# arcC1, Carbamate kinase 1, Staphylococcus aureus [Q2FZA9]

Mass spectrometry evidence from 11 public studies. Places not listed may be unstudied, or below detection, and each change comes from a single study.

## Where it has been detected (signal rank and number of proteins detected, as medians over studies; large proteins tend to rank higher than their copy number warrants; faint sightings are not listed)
- cultured cells	#460 of 1500 (9 studies, middle half 380 to 860)

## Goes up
- monensin-resistant mutant 2 vs susceptible parent strain [Staphylococcus aureus USA300 JE2 strains grown in Mueller-Hinton broth]: 2.6× (n=2)
- monensin-resistant mutant 3 vs susceptible parent strain [Staphylococcus aureus USA300 JE2 strains grown in Mueller-Hinton broth]: 2× (n=2)
- monensin-resistant mutant 4 vs susceptible parent strain [Staphylococcus aureus USA300 JE2 strains grown in Mueller-Hinton broth]: 1.6× (n=2)
- 3.13 µM I16 vs DMSO, stationary phase [Staphylococcus aureus NCTC 8325 cultures in stationary growth phase]: 2.2× (n=3)
- 6 µM L15 (5 h) vs DMSO [Staphylococcus aureus USA300 Lac (JE2) cells]: 2.4× (n=4)
- 6 h vs 3 h of growth [cells of Staphylococcus aureus USA300 LAC grown in TSB]: 3.5× (n=4)
- 16 h vs 3 h of growth [cells of Staphylococcus aureus USA300 LAC grown in TSB]: 7.3× (n=4)

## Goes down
- cefazolin (16 µg/mL) vs untreated [Staphylococcus aureus USA300 JE2 cultures in BHI broth]: 21× (n=3)